Homo sapiens SPP1 (Osteopontin)

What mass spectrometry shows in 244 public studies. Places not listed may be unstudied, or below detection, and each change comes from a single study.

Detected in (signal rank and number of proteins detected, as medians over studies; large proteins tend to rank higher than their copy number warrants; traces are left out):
* breast milk — #6 of 270 (2 studies, 5 to 7)
* dentin — #7 of 120 (1 study)
* urine — #18 of 670 (17 studies, middle half 12 to 25)
* aqueous humor — #47 of 700 (7 studies, 20 to 86)
* microglia — #160 of 7200 (1 study)
* cerebrospinal fluid — #48 of 680 (34 studies, middle half 33 to 69)
* skull bone marrow — #140 of 4300 (1 study)
* skull — #180 of 4200 (2 studies, 100 to 250)
* vitreous humor — #66 of 600 (4 studies, 17 to 110)
* amniotic fluid — #180 of 1700 (2 studies, 160 to 200)
* carotid artery — #280 of 2200 (1 study)
* bronchoalveolar lavage fluid — #240 of 1400 (2 studies, 210 to 260)
* seroma fluid — #100 of 210 (1 study)
* articular cartilage — #450 of 3800 (2 studies, 200 to 710)
* sonicate fluid — #330 of 1900 (2 studies, 300 to 360)
* inner annulus fibrosus — #240 of 970 (1 study)
* vertebral bone — #140 of 360 (1 study)
* bile — #360 of 2000 (2 studies, 250 to 470)
* perirhinal cortex — #570 of 4900 (1 study)
* bronchoalveolar lavage fluid (Homo sapiens with Severe acute respiratory syndrome coronavirus 2) — #240 of 720 (1 study)
* carotid atherosclerotic plaque — #540 of 3000 (2 studies, 46 to 1000)
* NP/inner annulus fibrosus — #320 of 990 (1 study)
* nucleus pulposus — #350 of 830 (1 study)
* synovial fluid — #270 of 490 (1 study)
* CA1 region of hippocampus — #880 of 5300 (1 study)
* blood plasma — #370 of 880 (2 studies, 240 to 510)
* outer annulus fibrosus — #510 of 1500 (1 study)
* Calu-3 cells — #1200 of 7400 (2 studies, 1100 to 1300)
* Huh7 cells (Homo sapiens with Poliovirus) — #600 of 1800 (1 study)
* entorhinal cortex — #1100 of 4800 (1 study)
* Caki-2 cells — #750 of 2100 (2 studies, 560 to 940)
* renal proximal tubular epithelial cells — #1500 of 7500 (1 study)
* glioblastoma primary cells — #980 of 3200 (1 study)
* renal proximal tubular epithelial cells (Homo sapiens with BK polyomavirus) — #1500 of 7500 (1 study)
* motor cortex — #980 of 3000 (1 study)
* high-grade glioma — #1200 of 4600 (1 study)
* Huh7 cells (Homo sapiens with Dengue virus) — #790 of 1800 (1 study)
* Huh7 cells (Homo sapiens with Zika virus) — #820 of 1800 (1 study)
* glioblastoma tumor — #1100 of 3100 (1 study)
* prefrontal cortex — #810 of 1600 (1 study)
* kidney — #1300 of 4200 (2 studies, 990 to 1600)
* liver metastasis — #1700 of 7000 (1 study)
* follicular fluid — #650 of 980 (1 study)
* pancreatic β-like cell spheroids — #1000 of 2400 (1 study)
* liver spheroids — #1600 of 5900 (1 study)
* ovarian carcinoma — #1400 of 4400 (1 study)
* THP-1 cells (Homo sapiens with Mycobacterium marinum) — #1200 of 3100 (1 study)
* parietal cortex — #1400 of 3700 (1 study)
* iPSC-derived macrophages — #1600 of 5300 (3 studies, 720 to 2100)
* drain fluid — #790 of 1200 (1 study)
* NCI-H2030 cells — #1900 of 6200 (1 study)
* temporal lobe — #1500 of 3800 (1 study)
* hippocampus — #1700 of 4700 (2 studies, 1500 to 2000)
* meninges — #1400 of 3100 (1 study)
* melanoma cells — #2300 of 7400 (1 study)
* occipital cortex — #1600 of 3800 (1 study)
* Calu-3 cells (Homo sapiens with Severe acute respiratory syndrome coronavirus 2) — #2300 of 7500 (2 studies, 1100 to 3600)
* placenta — #1100 of 1600 (1 study)
* monocyte-derived macrophages — #2100 of 6300 (2 studies, 730 to 3500)
* THP-1 macrophages — #2100 of 5500 (6 studies, 790 to 3500)
* frontal cortex — #1900 of 4100 (3 studies, 1000 to 3600)
* metastatic pancreatic ductal adenocarcinoma tumor — #2400 of 7000 (1 study)
* ACHN cells — #1700 of 3400 (1 study)
* JHOC-5 cells — #2600 of 6900 (2 studies, 2000 to 3100)
* white matter — #2200 of 5200 (2 studies, 1400 to 3000)
* mitral valve — #1800 of 3000 (1 study)
* premotor cortex — #2000 of 3700 (1 study)
* dorsolateral prefrontal cortex — #1800 of 2800 (1 study)
* substantia nigra — #2000 of 3200 (2 studies, 1000 to 3000)
* OV231 cells — #3100 of 7200 (1 study)
* olfactory mucosa — #2100 of 3300 (1 study)
* RCC4 cells — #3000 of 6300 (1 study)
* U-87 MG cells — #2100 of 3000 (1 study)
* brainstem — #2400 of 4000 (1 study)
* IGROV1 cells — #2900 of 5200 (1 study)
* A-498 cells — #2900 of 5300 (2 studies, 1400 to 4400)
* kidney cortex — #3100 of 6200 (1 study)
* glioblastoma — #3800 of 8300 (2 studies, 1600 to 5900)
* EBC-1 cells — #3500 of 7100 (1 study)
* articular chondrocytes — #3600 of 7200 (1 study)
* A549 cells (Homo sapiens with Influenza A virus) — #4200 of 8800 (2 studies, 2700 to 5600)
* proximal tubular epithelial cells — #3600 of 6400 (1 study)
* brain — #3200 of 5100 (1 study)
* HepG2 cells — #4000 of 7700 (4 studies, 3000 to 4800)
* tumor — #3600 of 6200 (1 study)
* Caco-2 cells (Homo sapiens with Severe acute respiratory syndrome coronavirus 2) — #4100 of 7400 (1 study)
* ovarian clear cell carcinoma cells — #3800 of 6100 (1 study)
* A549 cells (Homo sapiens with Simian adenovirus Y25 with Severe acute respiratory syndrome coronavirus 2) — #4000 of 6400 (1 study)
* embryonic stem cells — #4800 of 8100 (2 studies, 3600 to 5900)
* OV81.2 cells — #4700 of 7200 (1 study)
* induced pluripotent stem cells — #5000 of 7900 (2 studies, 3600 to 6300)
* iPSC-derived retinal pigment epithelium — #5100 of 7600 (1 study)
* ovarian tumor — #5100 of 7300 (3 studies, 3300 to 5800)
* embryoid bodies — #5800 of 9500 (1 study)
* LS180 cells — #6200 of 11000 (1 study)
* kidney tubular epithelial cells — #5900 of 9200 (1 study)
* SK-MEL-28 cells — #7000 of 11000 (1 study)

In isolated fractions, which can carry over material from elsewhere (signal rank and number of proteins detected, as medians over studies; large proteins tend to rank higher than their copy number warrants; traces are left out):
* MHCC97L cells, culture medium — #1 of 1100 (1 study)
* articular cartilage explants, culture medium — #3 of 460 (1 study)
* breast milk, milk serum — #8 of 200 (1 study)
* fibroblasts, culture medium — #13 of 400 (1 study)
* urine, glycosaminoglycan glycopeptide enrichment — #4 of 21 (1 study)
* aqueous humor, depleted of abundant proteins — #26 of 530 (1 study)
* U251 cells, culture medium — #16 of 200 (1 study)
* cerebrospinal fluid, depleted of abundant proteins — #32 of 730 (4 studies, 19 to 53)
* Man-13 embryonic stem cells, culture medium — #62 of 2300 (1 study)
* induced pluripotent stem cells, culture medium — #62 of 1600 (1 study)
* granulosa cells, culture medium — #15 of 85 (1 study)
* THP-1 macrophages, culture medium — #62 of 1200 (3 studies, 3 to 210)
* BxPC-3 cells, culture medium — #97 of 2600 (1 study)
* U937-derived macrophages, culture medium — #27 of 180 (1 study)
* urine, extracellular vesicles — #72 of 1100 (7 studies, 1 to 230)
* amniotic fluid, depleted of abundant proteins (Homo sapiens with Human cytomegalovirus) — #67 of 960 (1 study)
* cerebrospinal fluid, bead-enriched fraction — #72 of 880 (1 study)
* A549 cells, culture medium — #140 of 2900 (2 studies, 98 to 190)
* osteochondral explant culture medium, culture medium — #62 of 450 (1 study)
* blood plasma, depleted of abundant proteins — #130 of 1600 (8 studies, middle half 100 to 250)
* cerebrospinal fluid, extracellular vesicles — #160 of 1300 (1 study)
* iPSC-derived cardiomyocytes, culture medium — #190 of 1500 (1 study)
* Huh7 cells, polysomes (Homo sapiens with Dengue virus) — #210 of 880 (1 study)
* blood plasma, extracellular vesicles — #220 of 930 (1 study)
* MIHA cells, extracellular vesicles — #310 of 1800 (1 study)
* Huh7 cells, polysomes (Homo sapiens with Zika virus) — #230 of 960 (1 study)
* iPSC-derived motor neurons, synaptosomes — #440 of 3300 (1 study)
* A549 cells, early endosomes (Homo sapiens with Influenza A virus) — #860 of 7400 (1 study)
* iPSC-derived astrocytes, culture medium — #570 of 3100 (1 study)
* hippocampus, lysis buffer extract — #850 of 4300 (1 study)
* lung cancer cell lines, culture medium — #860 of 4100 (1 study)
* A549 cells, late endosomes (Homo sapiens with Influenza A virus) — #1200 of 7200 (1 study)
* retina, lysis buffer extract — #1200 of 4400 (1 study)

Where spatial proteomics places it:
* plasma membrane — A549 cells

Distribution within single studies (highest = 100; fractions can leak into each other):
* biliary tract cancer cell lines 100, kidney cancer cell lines 89, central nervous system cancer cell lines 48, esophagus cancer cell lines 40, down to large intestine cancer cell lines 9
* Caki-2 cells 100, A-498 cells 46, ACHN cells 29
* HuH-1 cells 100, HLE cells 16, HepG2 cells 11
* NCI-H2030 cells 100, SK-MEL-2 cells 16
* lung cancer cell lines culture medium 100, cancer-associated fibroblasts culture medium 77, colorectal cancer cell lines culture medium 69, pancreatic cancer cell lines culture medium 35
* NCI-H1437 cells culture medium 100, NCI-H1975 cells culture medium 28, NCI-H23 cells culture medium 10
* JHOC-5 cells 100, IGROV1 cells 56, KURAMOCHI cells 10
* fractions of MDA-MB-231 cells: large extracellular vesicles 100, small extracellular vesicles 24

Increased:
* angular gyrus of human brain, sarkosyl-insoluble fraction | Alzheimer's disease vs age-matched controls | 1.7-fold (n=44)
* circulating extracellular vesicles from blood plasma of preterm neonates vs circulating extracellular vesicles from blood plasma of term neonates | preterm vs term birth, on day 1 of life | 3.4-fold (n=5)
* embryoid bodies differentiated from human H9 embryonic stem cells vs human H9 embryonic stem cells | embryoid body differentiation vs undifferentiated stem cells | 2.1-fold (n=3)
* frontal cortex tissue homogenates from human donors | Alzheimer's disease (Braak 4-6) vs non-demented controls (Braak 0-3) | 1.7-fold (n=30)
* frontal cortex tissue homogenates from human donors | cerebral amyloid angiopathy vs non-demented controls (Braak 0-3) | 1.6-fold (n=5)
* patient-derived GNS166 glioma stem cells cultured as adherent neural stem cell cultures | 5 µM FRB44 vs untreated | 1.9-fold (n=4)
* CD34-positive hematopoietic stem cells from mobilized peripheral blood of healthy donors, expanded in vitro | 14 days on 2D polystyrene vs day 0 | 2.3-fold (n=4)
* CD34-positive hematopoietic stem cells from mobilized peripheral blood of healthy donors, expanded in vitro | 14 days on 3D PDMS scaffolds vs day 0 | 1.9-fold (n=4)
* human HepG2 cells | PRMT6 knockout vs none, both in JMJD5 knockout cells | 1.8-fold (n=3)
* serum-free conditioned medium of human HTB94 chondrosarcoma cells | ADAM15 siRNA knockdown vs non-targeting control siRNA | 2.1-fold (n=3)
* human Huh7 hepatoma cells | 1 mM FAC vs untreated | 1.7-fold (n=4)
* human Huh7 hepatoma cells | 10 mM FAC vs untreated | 3.2-fold (n=4)
* human Huh7 hepatoma cells | 1 mM FAC with copper vs untreated | 1.6-fold (n=4)
* human Huh7 hepatoma cells | 10 mM FAC with copper vs untreated | 2.8-fold (n=4)
* human induced pluripotent stem cells differentiated into keratinocytes in culture | day 17 of differentiation vs day 0 | 2.6-fold (n=5)
* human iPSC-derived microglia from healthy control lines | LPS (100 ng/ml, 24 h) vs untreated | 6.4-fold (n=2, technical repeats)
* lung tissue of non-small cell lung cancer patients | lung tumor vs normal tumor-adjacent tissue | 3.5-fold (n=25)
* monocyte-derived myeloid cells from healthy human blood donors | CAF-induced MDSC vs immature dendritic cells | 3.7-fold (n=3)
* human OV81.2 ovarian cancer cells | wheldone (1 µM, 24 h) vs DMSO | 2.5-fold (n=3)
* human ReNcell neural stem cells differentiated into neurons | day 18 vs day 0 of neuronal induction, 3D culture | 3.2-fold (n=2)
* human SH-SY5Y neuroblastoma cells | retinoic acid in 10% FBS for 6 days vs undifferentiated | quantified only in high RA d6 (n=3)
* human SH-SY5Y neuroblastoma cells | retinoic acid then retinoic acid plus TPA in 10% FBS for 6 days vs undifferentiated | quantified only in high RA/TPA d6 (n=3)
* human SK-MEL-2 melanoma cells | CDS2 knockout vs control sgRNA | 4.2-fold (n=4)
* serum-free conditioned medium from PMA-differentiated human THP-1 macrophages | M1 polarisation (IFN-γ and LPS) vs unpolarised M0 | 3.5-fold (n=3)
* PMA-differentiated human THP-1 macrophages vs human THP-1 cells | PMA-differentiated M0 macrophages vs undifferentiated THP-1 monocytes | quantified only in M0 (n=3)
* human U1 promonocytic cells latently infected with HIV-1 | prostratin vs untreated | 10-fold (n=3)
* decalcified lumbar vertebral cancellous bone from human cadavers | osteoblastic vs osteolytic prostate cancer bone metastasis | 4.6-fold (n=14)

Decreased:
* human A549 cells | NS1 G184R vs NS1 G184 virus (dsRNA-binding mutant, F103/M106 background) | 6.5-fold (n=6)
* human A549 lung epithelial cells | A. baumannii outer membrane vesicles (100 μg/ml, 3 h) vs PBS | 6.8-fold (n=5)
* human A549-ACE2 cells | SARS-CoV-2 infection (24 h) vs uninfected | 1.9-fold (n=2)
* culture medium of human articular cartilage explants | dexamethasone vs no dexamethasone, both with mechanical injury | 39-fold (n=2, technical repeats)
* culture medium of human articular cartilage explants | dexamethasone vs no dexamethasone, both with cytokines | 18-fold (n=3, technical repeats)
* human Calu-3 cells | SARS-CoV-2 infection (24 h) vs mock | 6-fold (n=3)
* human Calu-3 lung adenocarcinoma cells | alpha variant SARS-CoV-2 (3 days) vs not infected | 1.6-fold (n=3)
* human Calu-3 lung adenocarcinoma cells | alpha variant SARS-CoV-2 (7 days) vs not infected | 1.6-fold (n=3)
* cerebrospinal fluid from human donors | 0.1% blood spike-in vs no blood | 1.6-fold (n=4)
* human neural stem cells differentiated in culture for 14 days vs human neural stem cells in culture | 14 days of differentiation (PBS) vs undifferentiated | quantified only in undifferentiated (n=3)
* embryoid bodies differentiated from human HS980 embryonic stem cells vs human HS980 embryonic stem cells | embryoid body differentiation vs undifferentiated stem cells | 1.7-fold (n=3)
* culture medium of differentiated human HepaRG cells | 10 µM tebufenpyrad vs DMSO solvent control, 24 h | 5.1-fold (n=3)
* 3D spheroids of primary human hepatocytes | serum-free substitute vs fetal bovine serum at seeding, 1 week culture | quantified only in FBS week 1 (n=4)
* induced hepatocytes differentiated from human iPSCs in culture vs human induced pluripotent stem cells | induced hepatocytes vs iPSCs, both control | quantified only in iPSC control (n=5)
* human induced pluripotent stem cells differentiated into keratinocytes in culture | passage 0 vs day 17 of differentiation | quantified only in Day 17 (n=5)
* macrophages differentiated from human induced pluripotent stem cells | IL-4 (48 h) vs untreated | 3-fold (n=3)
* culture medium of human kidney PDGFRβ+ mesenchymal cells | TGF-β1 (96 h) vs untreated | 1.7-fold (n=3)
* human NCI-H1944 lung adenocarcinoma cells | IFN-γ (24 h) vs no IFN-γ, both with negative control siRNA | 1.4-fold (n=3)
* human NCI-H1944 lung adenocarcinoma cells | IFN-γ (48 h) vs no IFN-γ, both with negative control siRNA | 1.6-fold (n=3)
* human NCI-H1944 lung adenocarcinoma cells | IFN-γ (24 h) vs no IFN-γ, both with PTP4A1 siRNA | 1.8-fold (n=3)
* human NCI-H1944 lung adenocarcinoma cells | IFN-γ (48 h) vs no IFN-γ, both with PTP4A1 siRNA | 1.8-fold (n=3)
* human ReNcell neural stem cells differentiated into neurons | day 3 vs day 0 of neuronal induction, 2D culture | 2.9-fold (n=2)
* human ReNcell neural stem cells differentiated into neurons | day 8 vs day 0 of neuronal induction, 2D culture | 3.4-fold (n=2)
* human ReNcell neural stem cells differentiated into neurons | day 3 vs day 0 of neuronal induction, 3D culture | 1.8-fold (n=2)
* human SH-SY5Y neuroblastoma cells | 3% FBS vs 10% FBS, both with retinoic acid for 6 days | quantified only in high RA d6 (n=3)
* sonicate fluid from arthroplasty components removed at revision surgery from people | periprosthetic joint infection vs non-infectious arthroplasty failure | 6.1-fold (n=24)
* PMA-differentiated human THP-1 macrophages | MVA infection (4 h) vs mock-infected (4 h) | 6.2-fold (n=2)
* PMA-differentiated human THP-1 macrophages | MVA infection (12 h) vs mock-infected (12 h) | 12-fold (n=2)
* PMA-differentiated human THP-1 macrophages | MVA infection with cytosine arabinoside (12 h) vs mock-infected (12 h) | 14-fold (n=2)
* PMA-differentiated human THP-1 macrophages | heat-inactivated MVA (12 h) vs mock-infected (12 h) | 1.8-fold (n=2)
* human U251 glioblastoma cells under continuous temozolomide treatment | temozolomide for 3 days vs untreated | 2.2-fold (n=5)
* human U251 glioblastoma cells under continuous temozolomide treatment | temozolomide for 13 days vs untreated | 1.8-fold (n=5)
* human U251 glioblastoma cells under continuous temozolomide treatment | temozolomide for 21 days vs untreated | 2.2-fold (n=5)
* urine of adult people | CKD stage 5 vs healthy controls | 8.4-fold (n=6)
* urine of adult people | CKD stage 5 vs CKD stage 1 | 9-fold (n=9)

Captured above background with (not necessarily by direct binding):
* newly synthesized proteins enriched by click chemistry from culture medium of human A375 melanoma cells | AHA-labeled newly synthesized protein enrichment vs methionine-only negative control, both untreated | quantified only in AHA control (n=4)

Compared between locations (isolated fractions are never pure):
* cortical brain tissue of healthy adult humans | isolated cerebral vessels vs bulk cortical tissue | 5.1-fold lower (n=4)
* Homo sapiens cerebrospinal fluid | extracellular vesicles vs input CSF | 13-fold lower (n=2, technical repeats)
* Homo sapiens | skull vs pelvis | 39-fold higher (n=15)
* Homo sapiens | skull vs vertebra | 49-fold higher (n=15)

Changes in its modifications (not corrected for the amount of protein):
* S191 and/or S195 phosphorylation (P10451): human U251 glioblastoma cells | 10 µM ALGERNON (72 h) vs untreated | 3.3-fold lower (n=4)
* S215 phosphorylation (P10451): human U251 glioblastoma cells | 10 µM ALGERNON (72 h) vs untreated | 3.3-fold lower (n=4)
* S219 phosphorylation (P10451): human U251 glioblastoma cells | 10 µM L41 (72 h) vs untreated | 14-fold lower (n=4)
* S219 phosphorylation (P10451): human U251 glioblastoma cells | 10 µM ALGERNON (72 h) vs untreated | 1.9-fold lower (n=4)
* S224 phosphorylation (P10451): human 59M ovarian cancer cells | CT45 siRNA vs control siRNA, untreated | 2.2-fold higher (n=4)
* S224 phosphorylation (P10451): human pancreatic tissue | pancreatic tumor vs non-tumor tissue | 6.2-fold higher (n=15)
* S224 phosphorylation (P10451): human U251 glioblastoma cells | 10 µM L41 (72 h) vs untreated | 8.5-fold lower (n=4)
* S234 phosphorylation (P10451): human pancreatic tissue | pancreatic tumor vs non-tumor tissue | 7-fold higher (n=15)
* S234 phosphorylation (P10451): human U251 glioblastoma cells | 10 µM L41 (72 h) vs untreated | 6.2-fold lower (n=4)
* S254 phosphorylation (P10451): human A549 cells | HBSS starvation (1 h) vs fed DMEM | 2.2-fold lower (n=6)
* S254 phosphorylation (P10451): human ACHN kidney cancer cells with RICTOR shRNA vs human ACHN kidney cancer cells with scrambled shRNA | RICTOR shRNA vs scrambled shRNA, both not irradiated | 2.7-fold lower (n=4)
* S263 phosphorylation (P10451): human A549 cells | HBSS starvation (1 h) vs fed DMEM | 2.3-fold lower (n=6)
* S263 phosphorylation (P10451): human U251 glioblastoma cells | 10 µM L41 (72 h) vs untreated | 4.6-fold lower (n=4)
* S270 phosphorylation (P10451): human ACHN kidney cancer cells with RICTOR shRNA vs human ACHN kidney cancer cells with scrambled shRNA | RICTOR shRNA vs scrambled shRNA, both not irradiated | 2.5-fold lower (n=4)
* S270 phosphorylation (P10451): human U251 glioblastoma cells | 10 µM L41 (72 h) vs untreated | 5.4-fold lower (n=4)
* S275 and/or S280 phosphorylation (P10451): human U251 glioblastoma cells | 10 µM L41 (72 h) vs untreated | 6.6-fold lower (n=4)
* S291 phosphorylation (P10451): CMAS knockout THP-1 macrophages stimulated with LPS | lipid-tethered Siglec-9 glycopolypeptide vs vehicle, both with LPS for 5 min | 1.7-fold lower (n=3)
* S303 phosphorylation (P10451): human 59M ovarian cancer cells | CT45 siRNA vs control siRNA, untreated | 2.3-fold higher (n=4)
* S303 phosphorylation (P10451): human U251 glioblastoma cells | 1 µM L41 (72 h) vs untreated | 3.1-fold lower (n=4)
* S303 phosphorylation (P10451): human U251 glioblastoma cells | 10 µM ALGERNON (72 h) vs untreated | 1.6-fold lower (n=4)
* S308 phosphorylation (P10451): human 59M ovarian cancer cells | CT45 siRNA vs control siRNA, untreated | 2.7-fold higher (n=4)
* S310 phosphorylation (P10451): human A549 cells | HBSS starvation (1 h) vs fed DMEM | 1.9-fold lower (n=6)
* S310 phosphorylation (P10451): human ACHN kidney cancer cells with RICTOR shRNA vs human ACHN kidney cancer cells with scrambled shRNA | RICTOR shRNA vs scrambled shRNA, both after ionizing irradiation | 2.7-fold lower (n=4)
* S310 phosphorylation (P10451): human U251 glioblastoma cells | 10 µM L41 (72 h) vs untreated | 1.9-fold lower (n=4)
* S62 phosphorylation (P10451): human A549 cells | HBSS starvation (1 h) vs fed DMEM | 2.6-fold lower (n=6)
* S62 phosphorylation (P10451): human HepG2 cells | 10% serum (10 min) vs untreated | 3.6-fold lower (n=4)
* S63 phosphorylation (P10451): human A549 cells | HBSS starvation (1 h) vs fed DMEM | 2.5-fold lower (n=6)
* T185 phosphorylation (P10451): human U251 glioblastoma cells | 10 µM ALGERNON (72 h) vs untreated | 2.1-fold lower (n=4)
* T227 phosphorylation (P10451): human U251 glioblastoma cells | 10 µM ALGERNON (72 h) vs untreated | 1.8-fold lower (n=4)